PS 40:9

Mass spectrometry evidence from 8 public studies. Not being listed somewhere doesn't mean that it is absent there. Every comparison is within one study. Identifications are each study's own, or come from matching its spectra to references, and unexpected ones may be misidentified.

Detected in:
liver (Mus musculus): 3 studies
skeletal muscle (Mus musculus): 2 studies
eggs (Aedes albopictus): 1 study
BT-549 cells (Homo sapiens): 1 study
MIA PaCa-2 cells (Homo sapiens): 1 study
kidney (Mus musculus): 1 study
testis (Mus musculus): 1 study
epididymal adipose tissue (Mus musculus): 1 study
cerebral cortex (Mus musculus): 1 study
liver tumor (Mus musculus): 1 study

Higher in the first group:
eleostearic acid (25 µM, 8 h) vs vehicle, both with non-targeting siRNA — human BT-549 breast cancer cells — 46x (n=3)
eleostearic acid (25 µM, 8 h) vs vehicle, both with ACSL1 siRNA — human BT-549 breast cancer cells — 65x (n=3)
aged (112 weeks) vs young (8 weeks) — femoral muscle of male C57BL/6J mice — 6.1x (n=5)
Fads2 knockout vs wild type — testis of 8-10 week old male C57BL/6J mice — 1.8x (n=3)

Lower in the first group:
aged (112 weeks) vs young (8 weeks) — cerebral cortex of male C57BL/6J mice — 2.3x (n=5)